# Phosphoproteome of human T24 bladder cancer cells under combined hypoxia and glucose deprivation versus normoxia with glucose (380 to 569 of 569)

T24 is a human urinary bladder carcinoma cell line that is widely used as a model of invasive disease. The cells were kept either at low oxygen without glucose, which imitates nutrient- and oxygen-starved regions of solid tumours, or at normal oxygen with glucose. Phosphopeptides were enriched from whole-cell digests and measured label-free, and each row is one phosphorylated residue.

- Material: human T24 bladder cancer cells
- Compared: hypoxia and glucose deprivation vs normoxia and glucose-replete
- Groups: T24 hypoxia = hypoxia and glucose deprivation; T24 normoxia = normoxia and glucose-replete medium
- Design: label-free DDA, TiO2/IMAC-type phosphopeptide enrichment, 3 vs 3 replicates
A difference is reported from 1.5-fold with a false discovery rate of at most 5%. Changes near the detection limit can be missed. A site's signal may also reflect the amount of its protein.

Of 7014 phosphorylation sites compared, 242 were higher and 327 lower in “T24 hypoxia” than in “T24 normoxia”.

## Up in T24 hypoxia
- SYMPK S1173, Symplekin [Q92797]  1.9x, q=0.04
- PTPN12 S435, Tyrosine-protein phosphatase non-receptor type 12 [Q05209]  1.9x, q=0.04
- RANBP2/RGPD3 S788, E3 SUMO-protein ligase RanBP2 [P49792]  1.9x, q=0.02
- KIF13B S1797, Kinesin-like protein KIF13B [Q9NQT8]  1.9x, q=0.04
- THRAP3 S379, Thyroid hormone receptor-associated protein 3 [Q9Y2W1]  1.9x, q=0.03
- GFPT2 S244, Glutamine--fructose-6-phosphate aminotransferase [isomerizing] 2 [O94808]  1.9x, q=0.04
- SRSF9 S189, Serine/arginine-rich splicing factor 9 [Q13242]  1.9x, q=0.04
- IGF2BP2 S164, Insulin-like growth factor 2 mRNA-binding protein 2 [Q9Y6M1]  1.9x, q=0.04
- PCM1 S65, Pericentriolar material 1 protein [Q15154]  1.9x, q=0.03
- NMD3 T470, 60S ribosomal export protein NMD3 [Q96D46]  1.9x, q=0.04
- CEP170B S1179, Centrosomal protein of 170 kDa protein B [Q9Y4F5]  1.9x, q=0.05
- SF3B2 S309, Splicing factor 3B subunit 2 [Q13435]  1.9x, q=0.03
- LARP7 S337, La-related protein 7 [Q4G0J3]  1.8x, q=0.04
- CMTR1 S31, Cap-specific mRNA (nucleoside-2'-O-)-methyltransferase 1 [Q8N1G2]  1.8x, q=0.05
- SRRM1 T872, Serine/arginine repetitive matrix protein 1 [Q8IYB3]  1.8x, q=0.03
- RBM8A S42, RNA-binding protein 8A [Q9Y5S9]  1.8x, q=0.05
- BNC1 S989, Zinc finger protein basonuclin-1 [Q01954]  1.8x, q=0.04
- PI4K2A S462, Phosphatidylinositol 4-kinase type 2-alpha [Q9BTU6]  1.8x, q=0.04
- SRRM2 S854, Serine/arginine repetitive matrix protein 2 [Q9UQ35]  1.8x, q=0.04
- EIF5B S214, Eukaryotic translation initiation factor 5B [O60841]  1.8x, q=0.03
- ACIN1 S655, Apoptotic chromatin condensation inducer in the nucleus [Q9UKV3]  1.8x, q=0.04
- PPIG S356, Peptidyl-prolyl cis-trans isomerase G [Q13427]  1.8x, q=0.03
- IQGAP1 S2, Ras GTPase-activating-like protein IQGAP1 [P46940]  1.8x, q=0.04
- SRRM2 T367, Serine/arginine repetitive matrix protein 2 [Q9UQ35]  1.8x, q=0.05
- RBM12B S839, RNA-binding protein 12B [Q8IXT5]  1.8x, q=0.04
- CTDP1 S395, RNA polymerase II subunit A C-terminal domain phosphatase [Q9Y5B0]  1.8x, q=0.05
- PPIG T358, Peptidyl-prolyl cis-trans isomerase G [Q13427]  1.8x, q=0.02
- AHNAK S210, Neuroblast differentiation-associated protein AHNAK [Q09666]  1.8x, q=0.04
- EIF4G3 S495, Eukaryotic translation initiation factor 4 gamma 3 [O43432]  1.7x, q=0.04
- SRRM1 S874, Serine/arginine repetitive matrix protein 1 [Q8IYB3]  1.7x, q=0.03
- NOP56 S520, Nucleolar protein 56 [O00567]  1.7x, q=0.03
- FIP1L1 T494, Pre-mRNA 3'-end-processing factor FIP1 [Q6UN15]  1.7x, q=0.05
- SQSTM1 S272, Sequestosome-1 [Q13501]  1.7x, q=0.04
- SRRM1 S391, Serine/arginine repetitive matrix protein 1 [Q8IYB3]  1.7x, q=0.05
- SH3BP4 S279, SH3 domain-binding protein 4 [Q9P0V3]  1.7x, q=0.05
- TOP2B S1413, DNA topoisomerase 2-beta [Q02880]  1.7x, q=0.05
- PDAP1 S60, 28 kDa heat- and acid-stable phosphoprotein [Q13442]  1.7x, q=0.04
- PDAP1 S63, 28 kDa heat- and acid-stable phosphoprotein [Q13442]  1.7x, q=0.04
- PDHA1/PDHA2 S293, Pyruvate dehydrogenase E1 component subunit alpha, somatic form, mitochondrial [P08559]  1.7x, q=0.05
- GTF2F1 S385, General transcription factor IIF subunit 1 [P35269]  1.7x, q=0.04
- SRRM2 S1854, Serine/arginine repetitive matrix protein 2 [Q9UQ35]  1.7x, q=0.04
- LARP7 T338, La-related protein 7 [Q4G0J3]  1.7x, q=0.04
- BCAR3 S370, Breast cancer anti-estrogen resistance protein 3 [O75815]  1.7x, q=0.05
- YBX1 S176, Y-box-binding protein 1 [P67809]  1.7x, q=0.03
- ZRANB2 S188, Zinc finger Ran-binding domain-containing protein 2 [O95218]  1.7x, q=0.05
- SRRM2 S1857, Serine/arginine repetitive matrix protein 2 [Q9UQ35]  1.7x, q=0.04
- CERS2 S341 and/or T346 and/or S348, Ceramide synthase 2 [Q96G23]  1.6x, q=0.04
- YBX3 S79, Y-box-binding protein 3 [P16989]  1.6x, q=0.03
- LIMCH1 S231, LIM and calponin homology domains-containing protein 1 [Q9UPQ0]  1.6x, q=0.05
- SRRM1 T581 and/or S583, Serine/arginine repetitive matrix protein 1 [Q8IYB3]  1.6x, q=0.04
- HNRNPUL2 S161, Heterogeneous nuclear ribonucleoprotein U-like protein 2 [Q1KMD3]  1.6x, q=0.04
- BCLAF1 S658, Bcl-2-associated transcription factor 1 [Q9NYF8]  1.6x, q=0.04
- SEC31A S527, Protein transport protein Sec31A [O94979]  1.6x, q=0.05

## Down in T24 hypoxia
- ARAF S186, Serine/threonine-protein kinase A-Raf [P10398]  2.3x, q=0.04
- DOCK4 S1614, Dedicator of cytokinesis protein 4 [Q8N1I0]  2.3x, q=0.02
- NUMA1 T2000, Nuclear mitotic apparatus protein 1 [Q14980]  2.3x, q=0.02
- SRSF9 S216, Serine/arginine-rich splicing factor 9 [Q13242]  2.3x, q=0.04
- DENND5A T1079, DENN domain-containing protein 5A [Q6IQ26]  2.3x, q=0.04
- BPTF S1300, Nucleosome-remodeling factor subunit BPTF [Q12830]  2.3x, q=0.02
- OSBPL8 S65, Oxysterol-binding protein-related protein 8 [Q9BZF1]  2.3x, q=0.04
- FOXA1 S307, Hepatocyte nuclear factor 3-alpha [P55317]  2.3x, q=0.02
- NASP S497, Nuclear autoantigenic sperm protein [P49321]  2.3x, q=0.04
- TANC2 S1560, Protein TANC2 [Q9HCD6]  2.3x, q=0.03
- LMNB2 S420, Lamin-B2 [Q03252]  2.3x, q=0.04
- ATP13A1 S899, Endoplasmic reticulum transmembrane helix translocase [Q9HD20]  2.3x, q=0.04
- ATAD2 S323, ATPase family AAA domain-containing protein 2 [Q6PL18]  2.3x, q=0.05
- CDC42EP2 S141, Cdc42 effector protein 2 [O14613]  2.3x, q=0.05
- CDC42EP2 T137, Cdc42 effector protein 2 [O14613]  2.3x, q=0.05
- NCOR1 S1472, Nuclear receptor corepressor 1 [O75376]  2.3x, q=0.02
- LARP1 S774, La-related protein 1 [Q6PKG0]  2.3x, q=0.02
- CHD1 S1683, Chromodomain-helicase-DNA-binding protein 1 [O14646]  2.2x, q=0.02
- MARCKS S170, Myristoylated alanine-rich C-kinase substrate [P29966]  2.2x, q=0.02
- FLII S856, Protein flightless-1 homolog [Q13045]  2.2x, q=0.02
- FOXA1 S331, Hepatocyte nuclear factor 3-alpha [P55317]  2.2x, q=0.04
- STAM S156, Signal transducing adapter molecule 1 [Q92783]  2.2x, q=0.03
- AHNAK S5830, Neuroblast differentiation-associated protein AHNAK [Q09666]  2.2x, q=0.02
- TOP2B S1424, DNA topoisomerase 2-beta [Q02880]  2.2x, q=0.04
- CDK5RAP2 S1887, CDK5 regulatory subunit-associated protein 2 [Q96SN8]  2.2x, q=0.02
- RPTOR S863, Regulatory-associated protein of mTOR [Q8N122]  2.2x, q=0.02
- SPECC1L S385, Cytospin-A [Q69YQ0]  2.2x, q=0.04
- POLR1F S316, DNA-directed RNA polymerase I subunit RPA43 [Q3B726]  2.2x, q=0.03
- HPS5 S563, BLOC-2 complex member HPS5 [Q9UPZ3]  2.2x, q=0.02
- RB1 T821, Retinoblastoma-associated protein [P06400]  2.2x, q=0.04
- GAB2 S141, GRB2-associated-binding protein 2 [Q9UQC2]  2.2x, q=0.04
- MPZL1 Y263, Myelin protein zero-like protein 1 [O95297]  2.2x, q=0.05
- PDLIM1 S90, PDZ and LIM domain protein 1 [O00151]  2.2x, q=0.02
- NCOR2 S1251, Nuclear receptor corepressor 2 [Q9Y618]  2.2x, q=0.04
- BCAR3 S83, Breast cancer anti-estrogen resistance protein 3 [O75815]  2.2x, q=0.05
- KIAA0930 T293, Uncharacterized protein KIAA0930 [Q6ICG6]  2.2x, q=0.04
- MOCS2 S20, Molybdopterin synthase catalytic subunit [O96007]  2.2x, q=0.05
- HDLBP S944, Vigilin [Q00341]  2.1x, q=0.03
- RANBP2 T2504, E3 SUMO-protein ligase RanBP2 [P49792]  2.1x, q=0.03
- SRPK2 S497, SRSF protein kinase 2 [P78362]  2.1x, q=0.05
- IRF2BP1 S436, Interferon regulatory factor 2-binding protein 1 [Q8IU81]  2.1x, q=0.03
- PDE7A S84, High affinity 3',5'-cyclic-AMP phosphodiesterase 7A [Q13946]  2.1x, q=0.04
- PROSER2 S43, Proline and serine-rich protein 2 [Q86WR7]  2.1x, q=0.02
- LPP S151, Lipoma-preferred partner [Q93052]  2.1x, q=0.02
- EGFR T693, Epidermal growth factor receptor [P00533]  2.1x, q=0.04
- CSTF2T S563, Cleavage stimulation factor subunit 2 tau variant [Q9H0L4]  2.1x, q=0.03
- SAMD4B S271, Protein Smaug homolog 2 [Q5PRF9]  2.1x, q=0.03
- WASHC2A S539, WASH complex subunit 2A [Q641Q2]  2.1x, q=0.05
- CHD2 S1789, Chromodomain-helicase-DNA-binding protein 2 [O14647]  2.1x, q=0.04
- UBAP2L S416, Ubiquitin-associated protein 2-like [Q14157]  2.1x, q=0.04
- CTIF S299, CBP80/20-dependent translation initiation factor [O43310]  2.1x, q=0.03
- TRPT1 S240, tRNA 2'-phosphotransferase 1 [Q86TN4]  2.1x, q=0.05
- MPRIP S365, Myosin phosphatase Rho-interacting protein [Q6WCQ1]  2.1x, q=0.05
- CCDC86 S102, Coiled-coil domain-containing protein 86 [Q9H6F5]  2.1x, q=0.03
- KRT7 S2, Keratin, type II cytoskeletal 7 [P08729]  2.1x, q=0.02
- SRGAP1 S835, SLIT-ROBO Rho GTPase-activating protein 1 [Q7Z6B7]  2.1x, q=0.05
- EIF4B S597, Eukaryotic translation initiation factor 4B [P23588]  2.1x, q=0.03
- LDLRAP1 S14, Low density lipoprotein receptor adapter protein 1 [Q5SW96]  2.1x, q=0.04
- AHNAK S5780, Neuroblast differentiation-associated protein AHNAK [Q09666]  2x, q=0.04
- CEP170B S829, Centrosomal protein of 170 kDa protein B [Q9Y4F5]  2x, q=0.04
- SRP72 S625, Signal recognition particle subunit SRP72 [O76094]  2x, q=0.02
- NADK S48, NAD kinase [O95544]  2x, q=0.04
- OSBPL5 S747, Oxysterol-binding protein-related protein 5 [Q9H0X9]  2x, q=0.04
- NHERF1 S280, Na(+)/H(+) exchange regulatory cofactor NHE-RF1 [O14745]  2x, q=0.02
- TGFB1I1 S141, Transforming growth factor beta-1-induced transcript 1 protein [O43294]  2x, q=0.03
- ABLIM3 S373, Actin-binding LIM protein 3 [O94929]  2x, q=0.04
- GORASP2 T225, Golgi reassembly-stacking protein 2 [Q9H8Y8]  2x, q=0.04
- LIMCH1 S750, LIM and calponin homology domains-containing protein 1 [Q9UPQ0]  2x, q=0.04
- PPP1R3D S74 and/or S78, Protein phosphatase 1 regulatory subunit 3D [O95685]  2x, q=0.04
- ARFGEF2 S218, Brefeldin A-inhibited guanine nucleotide-exchange protein 2 [Q9Y6D5]  2x, q=0.03
- PPFIBP1 S1003, Liprin-beta-1 [Q86W92]  2x, q=0.05
- EXOC7 S250, Exocyst complex component 7 [Q9UPT5]  2x, q=0.03
- HMG20A S105, High mobility group protein 20A [Q9NP66]  2x, q=0.03
- UTP14A S437, U3 small nucleolar RNA-associated protein 14 homolog A [Q9BVJ6]  2x, q=0.05
- CLASP2 S360, CLIP-associating protein 2 [O75122]  2x, q=0.02
- WDR47 S312, WD repeat-containing protein 47 [O94967]  2x, q=0.05
- RAI14 S293, Ankycorbin [Q9P0K7]  2x, q=0.03
- INF2 S1188, Inverted formin-2 [Q27J81]  2x, q=0.03
- EIF4B S406, Eukaryotic translation initiation factor 4B [P23588]  2x, q=0.02
- SON S1769, Protein SON [P18583]  2x, q=0.05
- AHNAK S5110, Neuroblast differentiation-associated protein AHNAK [Q09666]  2x, q=0.04
- EPS15 S814, Epidermal growth factor receptor substrate 15 [P42566]  2x, q=0.05
- LMNB2 S37, Lamin-B2 [Q03252]  1.9x, q=0.05
- FRMD8 S439, FERM domain-containing protein 8 [Q9BZ67]  1.9x, q=0.04
- SHC1 S139, SHC-transforming protein 1 [P29353]  1.9x, q=0.03
- MBP S96, Myelin basic protein [P02686]  1.9x, q=0.02
- EHBP1L1 T284, EH domain-binding protein 1-like protein 1 [Q8N3D4]  1.9x, q=0.03
- RPTOR S877, Regulatory-associated protein of mTOR [Q8N122]  1.9x, q=0.02
- FLNB S1505, Filamin-B [O75369]  1.9x, q=0.04
- LRWD1 S243, Leucine-rich repeat and WD repeat-containing protein 1 [Q9UFC0]  1.9x, q=0.03
- TBC1D9B S435, TBC1 domain family member 9B [Q66K14]  1.9x, q=0.04
- SEC16A S1327, Protein transport protein Sec16A [O15027]  1.9x, q=0.03
- CENPB S156, Major centromere autoantigen B [P07199]  1.9x, q=0.04
- SH3PXD2B S291, SH3 and PX domain-containing protein 2B [A1X283]  1.9x, q=0.02
- TMPO S159, Lamina-associated polypeptide 2, isoform alpha [P42166]  1.9x, q=0.03
- IRF2BP2 S175, Interferon regulatory factor 2-binding protein 2 [Q7Z5L9]  1.9x, q=0.05
- MARCKS S27, Myristoylated alanine-rich C-kinase substrate [P29966]  1.9x, q=0.04
- DPM1 S9, Dolichol-phosphate mannosyltransferase subunit 1 [O60762]  1.9x, q=0.02
- ATG2B S255, Autophagy-related protein 2 homolog B [Q96BY7]  1.9x, q=0.04
- MRGBP S195, MRG/MORF4L-binding protein [Q9NV56]  1.9x, q=0.04
- IRF2BPL S334, Probable E3 ubiquitin-protein ligase IRF2BPL [Q9H1B7]  1.9x, q=0.04
- HNRNPD S87, Heterogeneous nuclear ribonucleoprotein D0 [Q14103]  1.9x, q=0.03
- EPS8L2 S570, Epidermal growth factor receptor kinase substrate 8-like protein 2 [Q9H6S3]  1.9x, q=0.03
- NFIC S323, Nuclear factor 1 C-type [P08651]  1.9x, q=0.05
- TP53BP1 S366, TP53-binding protein 1 [Q12888]  1.9x, q=0.05
- ITCH S240, E3 ubiquitin-protein ligase Itchy homolog [Q96J02]  1.9x, q=0.05
- MAP3K7 S454, Mitogen-activated protein kinase kinase kinase 7 [O43318]  1.9x, q=0.04
- MPRIP S269, Myosin phosphatase Rho-interacting protein [Q6WCQ1]  1.9x, q=0.05
- EIF4G1 S1231, Eukaryotic translation initiation factor 4 gamma 1 [Q04637]  1.8x, q=0.04
- SEPTIN7 S334, Septin-7 [Q16181]  1.8x, q=0.04
- PHF21A S447, PHD finger protein 21A [Q96BD5]  1.8x, q=0.04
- HELZ S1317, Probable helicase with zinc finger domain [P42694]  1.8x, q=0.04
- SRP72 S621, Signal recognition particle subunit SRP72 [O76094]  1.8x, q=0.03
- CTTN T401, Src substrate cortactin [Q14247]  1.8x, q=0.02
- TGFB1I1 S137, Transforming growth factor beta-1-induced transcript 1 protein [O43294]  1.8x, q=0.04
- NMNAT1 S117, Nicotinamide/nicotinic acid mononucleotide adenylyltransferase 1 [Q9HAN9]  1.8x, q=0.04
- MAP4 S941, Microtubule-associated protein 4 [P27816]  1.8x, q=0.03
- AHNAK S177, Neuroblast differentiation-associated protein AHNAK [Q09666]  1.8x, q=0.03
- ZNF609 T746, Zinc finger protein 609 [O15014]  1.8x, q=0.04
- FOXK1 S213, Forkhead box protein K1 [P85037]  1.8x, q=0.03
- MYBBP1A S11, Myb-binding protein 1A [Q9BQG0]  1.8x, q=0.04
- EIF4G1 S1209, Eukaryotic translation initiation factor 4 gamma 1 [Q04637]  1.8x, q=0.02
- UBAP2L S477, Ubiquitin-associated protein 2-like [Q14157]  1.8x, q=0.05
- TLE4 S208, Transducin-like enhancer protein 4 [Q04727]  1.8x, q=0.04
- RPS6KA3 S715, Ribosomal protein S6 kinase alpha-3 [P51812]  1.8x, q=0.05
- NCK1 S85, SH2/SH3 adapter protein NCK1 [P16333]  1.8x, q=0.04
- RRAGC S15, Ras-related GTP-binding protein C [Q9HB90]  1.8x, q=0.05
- SLC9A1 S703, Sodium/hydrogen exchanger 1 [P19634]  1.8x, q=0.04
- FLYWCH2 S21, FLYWCH family member 2 [Q96CP2]  1.8x, q=0.04
- TNS3 S776, Tensin-3 [Q68CZ2]  1.8x, q=0.05
- ZNF280C S80, Zinc finger protein 280C [Q8ND82]  1.8x, q=0.04
- TBC1D10B T148, TBC1 domain family member 10B [Q4KMP7]  1.8x, q=0.04
- SORT1 S825, Sortilin [Q99523]  1.7x, q=0.03
- TRAFD1 S415, TRAF-type zinc finger domain-containing protein 1 [O14545]  1.7x, q=0.04
- TGOLN2 S71, Trans-Golgi network integral membrane protein 2 [O43493]  1.7x, q=0.04
- CNOT4 S432, CCR4-NOT transcription complex subunit 4 [O95628]  1.7x, q=0.05
- SCFD1 S303, Sec1 family domain-containing protein 1 [Q8WVM8]  1.6x, q=0.04